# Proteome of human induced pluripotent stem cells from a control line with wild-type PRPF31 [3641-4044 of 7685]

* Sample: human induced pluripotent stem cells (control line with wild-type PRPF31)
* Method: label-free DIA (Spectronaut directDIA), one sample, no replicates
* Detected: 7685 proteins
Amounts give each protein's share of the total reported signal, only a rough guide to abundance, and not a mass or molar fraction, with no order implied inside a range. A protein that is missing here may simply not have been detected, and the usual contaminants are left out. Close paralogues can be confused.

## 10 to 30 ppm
symbol	protein
AAK1	AP2-associated protein kinase 1
ABCB7	Iron-sulfur clusters transporter ABCB7, mitochondrial
ABHD11	sn-1-specific diacylglycerol lipase ABHD11
ACP2	Lysosomal acid phosphatase
ACSS3	Acyl-CoA synthetase short-chain family member 3, mitochondrial
ACTR8	Actin-related protein 8
AGPAT5	1-acyl-sn-glycerol-3-phosphate acyltransferase epsilon
AGTPBP1	Cytosolic carboxypeptidase 1
AGTRAP	Type-1 angiotensin II receptor-associated protein
ALG13	UDP-N-acetylglucosamine transferase subunit ALG13
ALG2	Alpha-1,3/1,6-mannosyltransferase ALG2
ALKBH4	Alpha-ketoglutarate-dependent dioxygenase alkB homolog 4
ALKBH5	RNA demethylase ALKBH5
ANAPC2	Anaphase-promoting complex subunit 2
ANKRD28	Serine/threonine-protein phosphatase 6 regulatory ankyrin repeat subunit A
ARHGAP12	Rho GTPase-activating protein 12
ARHGEF6	Rho guanine nucleotide exchange factor 6
ARL2BP	ADP-ribosylation factor-like protein 2-binding protein
ARL5B	ADP-ribosylation factor-like protein 5B
ARMC10	Armadillo repeat-containing protein 10
ARMC8	Armadillo repeat-containing protein 8
ARMC9	LisH domain-containing protein ARMC9
ATG16L1	Autophagy-related protein 16-1
ATG9A	Autophagy-related protein 9A
ATP11C	Phospholipid-transporting ATPase IG
ATP6V1F	V-type proton ATPase subunit F
ATPAF1	ATP synthase mitochondrial F1 complex assembly factor 1
AVL9	Late secretory pathway protein AVL9 homolog
BABAM2	BRISC and BRCA1-A complex member 2
BAG3	BAG family molecular chaperone regulator 3
BAG4	BAG family molecular chaperone regulator 4
BCL7B	B-cell CLL/lymphoma 7 protein family member B
BCR	Breakpoint cluster region protein
BEND3	BEN domain-containing protein 3
BIN1	Myc box-dependent-interacting protein 1
BRCC3	Lys-63-specific deubiquitinase BRCC36
BRD7	Bromodomain-containing protein 7
BRPF3	Bromodomain and PHD finger-containing protein 3
C1D	Nuclear nucleic acid-binding protein C1D
C1GALT1C1	C1GALT1-specific chaperone 1
C1orf226	Uncharacterized protein C1orf226
C2CD5	C2 domain-containing protein 5
C2orf49	Ashwin
CAMK2D	Calcium/calmodulin-dependent protein kinase type II subunit delta
CAMSAP3	Calmodulin-regulated spectrin-associated protein 3
CAP2	Adenylyl cyclase-associated protein 2
CARNMT1	Carnosine N-methyltransferase
CASTOR2	Cytosolic arginine sensor for mTORC1 subunit 2
CBLL1	E3 ubiquitin-protein ligase Hakai
CCDC59	Thyroid transcription factor 1-associated protein 26
CDH1	Cadherin-1
CDK12	Cyclin-dependent kinase 12
CDK6	Cyclin-dependent kinase 6
CDK7	Cyclin-dependent kinase 7
CEP43	Centrosomal protein 43
CGNL1	Cingulin-like protein 1
CHCHD4	Mitochondrial intermembrane space import and assembly protein 40
CHD2	Chromodomain-helicase-DNA-binding protein 2
CHD8	Chromodomain-helicase-DNA-binding protein 8
CHM	Rab proteins geranylgeranyltransferase component A 1
CKAP2	Cytoskeleton-associated protein 2
CLCC1	Chloride channel CLIC-like protein 1
CLCN7	H(+)/Cl(-) exchange transporter 7
CLPP	ATP-dependent Clp protease proteolytic subunit, mitochondrial
CNNM3	Metal transporter CNNM3
CNOT4	CCR4-NOT transcription complex subunit 4
COG4	Conserved oligomeric Golgi complex subunit 4
COG7	Conserved oligomeric Golgi complex subunit 7
COG8	Conserved oligomeric Golgi complex subunit 8
COQ5	2-methoxy-6-polyprenyl-1,4-benzoquinol methylase, mitochondrial
COX17	Cytochrome c oxidase copper chaperone
COX19	Cytochrome c oxidase assembly protein COX19
CREG1	Protein CREG1
CROCC	Rootletin
CTDSPL2	CTD small phosphatase-like protein 2
CUTA	Protein CutA
CUTC	Copper homeostasis protein cutC homolog
CWC27	Spliceosome-associated protein CWC27 homolog
DCAF1	DDB1- and CUL4-associated factor 1
DCAF8	DDB1- and CUL4-associated factor 8
DCBLD2	Discoidin, CUB and LCCL domain-containing protein 2
DCXR	L-xylulose reductase
DDA1	DET1- and DDB1-associated protein 1
DDX55	ATP-dependent RNA helicase DDX55
DENND10	DENN domain-containing protein 10
DERPC	Decreased expression in renal and prostate cancer protein
DHODH	Dihydroorotate dehydrogenase (quinone), mitochondrial
DHPS	Deoxyhypusine synthase
DHRS7B	Dehydrogenase/reductase SDR family member 7B
DNAJB5	DnaJ homolog subfamily B member 5
DNAJC17	DnaJ homolog subfamily C member 17
DNPEP	Aspartyl aminopeptidase
DPM3	Dolichol-phosphate mannosyltransferase subunit 3
DST	Dystonin
DTL	Denticleless protein homolog
DYRK1A	Dual specificity tyrosine-phosphorylation-regulated kinase 1A
EEA1	Early endosome antigen 1
EEFSEC	Selenocysteine-specific elongation factor
EHBP1	EH domain-binding protein 1
ELMO1	Engulfment and cell motility protein 1
ELOA	Elongin-A
ENDOG	Endonuclease G, mitochondrial
EP400	E1A-binding protein p400
EXOC1	Exocyst complex component 1
EXTL2	Exostosin-like 2
EYA3	Protein phosphatase EYA3
EZH2	Histone-lysine N-methyltransferase EZH2
FAM210A	Protein FAM210A
FASTKD5	FAST kinase domain-containing protein 5, mitochondrial
FBXW11	F-box/WD repeat-containing protein 11
FGD6	FYVE, RhoGEF and PH domain-containing protein 6
FGFR1	Fibroblast growth factor receptor 1
FHIP2A	FHF complex subunit HOOK interacting protein 2A
FHOD1	FH1/FH2 domain-containing protein 1
FLVCR1	Choline/ethanolamine transporter FLVCR1
FLYWCH2	FLYWCH family member 2
FMR1	Fragile X messenger ribonucleoprotein 1
FRG1	Protein FRG1
FSTL1	Follistatin-related protein 1
GBA1	Lysosomal acid glucosylceramidase
GEMIN2	Gem-associated protein 2
GET1	Guided entry of tail-anchored proteins factor 1
GGCX	Vitamin K-dependent gamma-carboxylase
GIGYF1	GRB10-interacting GYF protein 1
GINS2	DNA replication complex GINS protein PSF2
GLRX	Glutaredoxin-1
GMPR2	GMP reductase 2
GNE	Bifunctional UDP-N-acetylglucosamine 2-epimerase/N-acetylmannosamine kinase
GNG4	Guanine nucleotide-binding protein G(I)/G(S)/G(O) subunit gamma-4
GNPAT	Dihydroxyacetone phosphate acyltransferase
GOLGA5	Golgin subfamily A member 5
GOSR1	Golgi SNAP receptor complex member 1
GPR143	G-protein coupled receptor 143
GRK2	Beta-adrenergic receptor kinase 1
GRPEL2	GrpE protein homolog 2, mitochondrial
GUK1	Guanylate kinase
GYG1	Glycogenin-1
HARS2	Histidine--tRNA ligase, mitochondrial
HAUS6	HAUS augmin-like complex subunit 6
HDAC6	Protein deacetylase HDAC6
HDAC7	Histone deacetylase 7
HPCAL1	Hippocalcin-like protein 1
IDH3G	Isocitrate dehydrogenase [NAD] subunit gamma, mitochondrial
IFT56	Intraflagellar transport protein 56
IGLON5	IgLON family member 5
INPPL1	Phosphatidylinositol 3,4,5-trisphosphate 5-phosphatase 2
INTS5	Integrator complex subunit 5
INTS6	Integrator complex subunit 6
INTS9	Integrator complex subunit 9
IRAK3	Interleukin-1 receptor-associated kinase 3
IREB2	Iron-responsive element-binding protein 2
IRF2BP2	Interferon regulatory factor 2-binding protein 2
ISCA2	Iron-sulfur cluster assembly 2 homolog, mitochondrial
ISCU	Iron-sulfur cluster assembly enzyme ISCU
ISY1	Pre-mRNA-splicing factor ISY1 homolog
ITGB5	Integrin beta-5
KIAA1217	Sickle tail protein homolog
KIF3A	Kinesin-like protein KIF3A
KLHL13	Kelch-like protein 13
KLHL7	Kelch-like protein 7
KNL1	Outer kinetochore KNL1 complex subunit KNL1
KNSTRN	Small kinetochore-associated protein
LAD1	Ladinin-1
LAMB1	Laminin subunit beta-1
LCLAT1	Lysocardiolipin acyltransferase 1
LGMN	Legumain
LMCD1	LIM and cysteine-rich domains protein 1
LRRN1	Leucine-rich repeat neuronal protein 1
LSM12	Protein LSM12
LTN1	E3 ubiquitin-protein ligase listerin
LZIC	Protein LZIC
MAEA	E3 ubiquitin-protein transferase MAEA
MAGED4	Melanoma-associated antigen D4
MAP2K3	Dual specificity mitogen-activated protein kinase kinase 3
MAP2K4	Dual specificity mitogen-activated protein kinase kinase 4
MAP2K7	Dual specificity mitogen-activated protein kinase kinase 7
MAP7D1	MAP7 domain-containing protein 1
MAPK15	Mitogen-activated protein kinase 15
MAX	Protein max
MED14	Mediator of RNA polymerase II transcription subunit 14
MED15	Mediator of RNA polymerase II transcription subunit 15
MED16	Mediator of RNA polymerase II transcription subunit 16
MED17	Mediator of RNA polymerase II transcription subunit 17
MED23	Mediator of RNA polymerase II transcription subunit 23
MED6	Mediator of RNA polymerase II transcription subunit 6
MELK	Maternal embryonic leucine zipper kinase
MEMO1	Protein MEMO1
MEN1	Menin
MEX3A	RNA-binding protein MEX3A
MIA2	Melanoma inhibitory activity protein 2
MICAL1	[F-actin]-monooxygenase MICAL1
MICU2	Calcium uptake protein 2, mitochondrial
MPC2	Mitochondrial pyruvate carrier 2
MPDZ	Multiple PDZ domain protein
MPHOSPH8	M-phase phosphoprotein 8
MPI	Mannose-6-phosphate isomerase
MRM3	rRNA methyltransferase 3, mitochondrial
MRPL28	Large ribosomal subunit protein bL28m
MRPL32	Large ribosomal subunit protein bL32m
MRPL40	Large ribosomal subunit protein mL40
MRPL52	Large ribosomal subunit protein mL52
MRPS25	Small ribosomal subunit protein mS25
MRPS30	Large ribosomal subunit protein mL65
MVK	Mevalonate kinase
MX2	Interferon-induced GTP-binding protein Mx2
MYO1E	Unconventional myosin-Ie
MYO9B	Unconventional myosin-IXb
NAA16	N-alpha-acetyltransferase 16, NatA auxiliary subunit
NAA30	N-alpha-acetyltransferase 30
NAF1	H/ACA ribonucleoprotein complex non-core subunit NAF1
NAPRT	Nicotinate phosphoribosyltransferase
NBAS	NBAS subunit of NRZ tethering complex
NCAPD3	Condensin-2 complex subunit D3
NCS1	Neuronal calcium sensor 1
NDUFA11	NADH dehydrogenase [ubiquinone] 1 alpha subcomplex subunit 11
NEU1	Sialidase-1
NFS1	Cysteine desulfurase
NNT	NAD(P) transhydrogenase, mitochondrial
NOA1	Nitric oxide-associated protein 1
NOM1	Nucleolar MIF4G domain-containing protein 1
NSMCE3	Non-structural maintenance of chromosomes element 3 homolog
NSUN6	tRNA (cytosine(72)-C(5))-methyltransferase NSUN6
NUDT2	Bis(5'-nucleosyl)-tetraphosphatase [asymmetrical]
NXT1	NTF2-related export protein 1
OARD1	ADP-ribose glycohydrolase OARD1
OBSL1	Obscurin-like protein 1
OGFOD3	2-oxoglutarate and iron-dependent oxygenase domain-containing protein 3
OGFR	Opioid growth factor receptor
ORC6	Origin recognition complex subunit 6
OTUD4	OTU domain-containing protein 4
PANK4	4'-phosphopantetheine phosphatase
PARL	Presenilin-associated rhomboid-like protein, mitochondrial
PARVA	Alpha-parvin
PARVB	Beta-parvin
PATL1	Protein PAT1 homolog 1
PCF11	Pre-mRNA cleavage complex 2 protein Pcf11
PCYT1B	Choline-phosphate cytidylyltransferase B
PDCD4	Programmed cell death protein 4
PDE5A	cGMP-specific 3',5'-cyclic phosphodiesterase
PEX14	Peroxisomal membrane protein PEX14
PEX3	Peroxisomal biogenesis factor 3
PHF23	PHD finger protein 23
PIGS	GPI-anchor transamidase component PIGS
PIGU	GPI-anchor transamidase component PIGU
PIMREG	Protein PIMREG
PIP4P2	Type 2 phosphatidylinositol 4,5-bisphosphate 4-phosphatase
PIP5K1A	Phosphatidylinositol 4-phosphate 5-kinase type-1 alpha
PISD	Phosphatidylserine decarboxylase proenzyme, mitochondrial
PITPNC1	Cytoplasmic phosphatidylinositol transfer protein 1
PITRM1	Presequence protease, mitochondrial
PKN2	Serine/threonine-protein kinase N2
PLEKHO2	Pleckstrin homology domain-containing family O member 2
PLPP2	Phospholipid phosphatase 2
PLS1	Plastin-1
PMF1	Polyamine-modulated factor 1
PNPLA6	Patatin-like phospholipase domain-containing protein 6
POLE2	DNA polymerase epsilon subunit 2
POLR3G	DNA-directed RNA polymerase III subunit RPC7
PPIF	Peptidyl-prolyl cis-trans isomerase F, mitochondrial
PPOX	Protoporphyrinogen oxidase
PPP1R18	Phostensin
PPP2R5A	Serine/threonine-protein phosphatase 2A 56 kDa regulatory subunit alpha isoform
PRKCZ	Protein kinase C zeta type
PRKD1	Serine/threonine-protein kinase D1
PRPF18	Pre-mRNA-splicing factor 18
PRR36	Proline-rich protein 36
PRUNE1	Exopolyphosphatase PRUNE1
PSEN1	Presenilin-1
PTP4A1	Protein tyrosine phosphatase type IVA 1
PTPN9	Tyrosine-protein phosphatase non-receptor type 9
PYCR3	Pyrroline-5-carboxylate reductase 3
QPCTL	Glutaminyl-peptide cyclotransferase-like protein
RAB19	Ras-related protein Rab-19
RAB43	Ras-related protein Rab-43
RALBP1	RalA-binding protein 1
RANBP9	Ran-binding protein 9
RARS2	Probable arginine--tRNA ligase, mitochondrial
RBBP6	E3 ubiquitin-protein ligase RBBP6
RBM33	RNA-binding protein 33
RBM6	RNA-binding protein 6
RBM7	RNA-binding protein 7
RELA	Transcription factor p65
REPS1	RalBP1-associated Eps domain-containing protein 1
RIOK1	Serine/threonine-protein kinase RIO1
RNF220	E3 ubiquitin-protein ligase RNF220
RNF25	E3 ubiquitin-protein ligase RNF25
ROMO1	Reactive oxygen species modulator 1
RPAP1	RNA polymerase II-associated protein 1
RPP40	Ribonuclease P protein subunit p40
RRP8	Ribosomal RNA-processing protein 8
RTF2	Replication termination factor 2
RTN4IP1	NAD(P)H oxidoreductase RTN4IP1, mitochondrial
RUFY1	RUN and FYVE domain-containing protein 1
SALL3	Sal-like protein 3
SCAI	Protein SCAI
SELENOO	Protein adenylyltransferase SelO, mitochondrial
SELENOS	Selenoprotein S
SELENOT	Thioredoxin reductase-like selenoprotein T
SEMA6A	Semaphorin-6A
SEPTIN8	Septin-8
SETD2	Histone-lysine N-methyltransferase SETD2
SETMAR	Histone-lysine N-methyltransferase SETMAR
SHC1	SHC-transforming protein 1
SHROOM2	Protein Shroom2
SIGMAR1	Sigma non-opioid intracellular receptor 1
SLAIN2	SLAIN motif-containing protein 2
SLC25A29	Mitochondrial basic amino acids transporter
SLC27A3	Long-chain fatty acid transport protein 3
SLC27A4	Long-chain fatty acid transport protein 4
SLC44A2	Choline transporter-like protein 2
SLC4A7	Sodium bicarbonate cotransporter 3
SMDT1	Essential MCU regulator, mitochondrial
SMG1	Serine/threonine-protein kinase SMG1
SMG6	Telomerase-binding protein EST1A
SNAP29	Synaptosomal-associated protein 29
SNF8	Vacuolar-sorting protein SNF8
SNIP1	Smad nuclear-interacting protein 1
SNTB1	Beta-1-syntrophin
SNX17	Sorting nexin-17
SOS1	Son of sevenless homolog 1
SPAG5	Sperm-associated antigen 5
SPG11	Spatacsin
STAMBP	STAM-binding protein
STAT5A	Signal transducer and activator of transcription 5A
STEEP1	STING ER exit protein
STK10	Serine/threonine-protein kinase 10
STK38L	Serine/threonine-protein kinase 38-like
STK4	Serine/threonine-protein kinase 4
STX18	Syntaxin-18
STXBP4	Syntaxin-binding protein 4
SUZ12	Polycomb protein SUZ12
SYF2	Pre-mRNA-splicing factor SYF2
SYT1	Synaptotagmin-1
TACC2	Transforming acidic coiled-coil-containing protein 2
TAOK1	Serine/threonine-protein kinase TAO1
TAPBP	Tapasin
TBK1	Serine/threonine-protein kinase TBK1
TBL2	Transducin beta-like protein 2
TCF20	Transcription factor 20
TCF7L1	Transcription factor 7-like 1
TERF2IP	Telomeric repeat-binding factor 2-interacting protein 1
TGS1	Trimethylguanosine synthase
TIMM21	Mitochondrial import inner membrane translocase subunit Tim21
TIPIN	TIMELESS-interacting protein
TLK1	Serine/threonine-protein kinase tousled-like 1
TMEM177	Transmembrane protein 177
TMEM63A	Mechanosensitive cation channel TMEM63A
TMEM70	Transmembrane protein 70, mitochondrial
TMSB10	Thymosin beta-10
TOE1	Target of EGR1 protein 1
TOM1	Target of Myb1 membrane trafficking protein
TP53BP2	Apoptosis-stimulating of p53 protein 2
TPRG1L	Tumor protein p63-regulated gene 1-like protein
TRAM1	Translocating chain-associated membrane protein 1
TRAPPC12	Trafficking protein particle complex subunit 12
TRAPPC13	Trafficking protein particle complex subunit 13
TRIM21	E3 ubiquitin-protein ligase TRIM21
TRIM26	Tripartite motif-containing protein 26
TRIP4	Activating signal cointegrator 1
TSPYL1	Testis-specific Y-encoded-like protein 1
TTC38	Tetratricopeptide repeat protein 38
TUBGCP3	Gamma-tubulin complex component 3
UACA	Uveal autoantigen with coiled-coil domains and ankyrin repeats
UAP1	UDP-N-acetylhexosamine pyrophosphorylase
UBAC2	Ubiquitin-associated domain-containing protein 2
UBE2G1	Ubiquitin-conjugating enzyme E2 G1
UBE2Q2	Ubiquitin-conjugating enzyme E2 Q2
UBIAD1	UbiA prenyltransferase domain-containing protein 1
UBQLN4	Ubiquilin-4
UBXN6	UBX domain-containing protein 6
UCKL1	Uridine-cytidine kinase-like 1
URB2	Unhealthy ribosome biogenesis protein 2 homolog
URGCP	Up-regulator of cell proliferation
URI1	Unconventional prefoldin RPB5 interactor 1
USP36	Ubiquitin carboxyl-terminal hydrolase 36
USP4	Ubiquitin carboxyl-terminal hydrolase 4
USP44	Ubiquitin carboxyl-terminal hydrolase 44
VAMP3	Vesicle-associated membrane protein 3
VIRMA	Protein virilizer homolog
VMP1	Vacuole membrane protein 1
VPS26B	Vacuolar protein sorting-associated protein 26B
VPS36	Vacuolar protein-sorting-associated protein 36
VPS51	Vacuolar protein sorting-associated protein 51 homolog
VPS53	Vacuolar protein sorting-associated protein 53 homolog
VPS72	Vacuolar protein sorting-associated protein 72 homolog
WASHC2C	WASH complex subunit 2C
WDR11	WD repeat-containing protein 11
WIPI2	WD repeat domain phosphoinositide-interacting protein 2
WRAP53	Telomerase Cajal body protein 1
WTAP	Pre-mRNA-splicing regulator WTAP
XPNPEP3	Xaa-Pro aminopeptidase 3
XRCC4	DNA repair protein XRCC4
YIPF6	Protein YIPF6
YRDC	Threonylcarbamoyl-AMP synthase
YTHDC1	YTH domain-containing protein 1
ZCCHC8	Zinc finger CCHC domain-containing protein 8
ZFP36L1	mRNA decay activator protein ZFP36L1
ZKSCAN8	Zinc finger protein with KRAB and SCAN domains 8
ZNF574	Zinc finger protein 574
ZNF609	Zinc finger protein 609
ZNF687	Zinc finger protein 687
ZNG1A	Zinc-regulated GTPase metalloprotein activator 1A
ZNHIT3	Zinc finger HIT domain-containing protein 3
ZWILCH	Protein zwilch homolog